**SHexCer 18:1;O2/23:1**

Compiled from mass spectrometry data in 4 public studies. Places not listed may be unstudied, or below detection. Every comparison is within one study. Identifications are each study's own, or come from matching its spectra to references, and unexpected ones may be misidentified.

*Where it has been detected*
• medulla (Mus musculus) [2 studies]
• pons (Mus musculus) [2 studies]
• superior frontal white matter (Homo sapiens) [1 study]
• superior parietal grey matter (Homo sapiens) [1 study]
• superior parietal white matter (Homo sapiens) [1 study]
• hippocampus (Homo sapiens) [1 study]
• cerebral cortex (Mus musculus) [1 study]
• cerebellum (Mus musculus) [1 study]
• hippocampus (Mus musculus) [1 study]
• hypothalamus (Mus musculus) [1 study]
• midbrain (Mus musculus) [1 study]
• olfactory bulb (Mus musculus) [1 study]
• thalamus (Mus musculus) [1 study]
• basal ganglia (Mus musculus) [1 study]

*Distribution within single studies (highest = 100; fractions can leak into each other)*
• Mus musculus: cerebellum 100, thalamus 99, basal ganglia 82, hypothalamus 71, down to pons 20

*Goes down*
• FTD with GRN mutation vs controls, in postmortem superior frontal white matter of human brain: 2.1-fold (n=6)